Equus caballus NIBAN1 Niban apoptosis regulator 1

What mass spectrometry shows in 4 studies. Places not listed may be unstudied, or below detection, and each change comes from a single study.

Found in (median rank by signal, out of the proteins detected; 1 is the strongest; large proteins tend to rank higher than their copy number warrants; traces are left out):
* superficial digital flexor tendon [rank 360 of 4600 (1 study)]
* common digital extensor tendon [rank 380 of 3800 (1 study)]
* deep digital flexor tendon [rank 440 of 3900 (1 study)]
* synovial fluid [rank 340 of 670 (1 study)]
* articular cartilage [rank 1400 of 3000 (1 study)]
* left atrium [rank 1500 of 2500 (1 study)]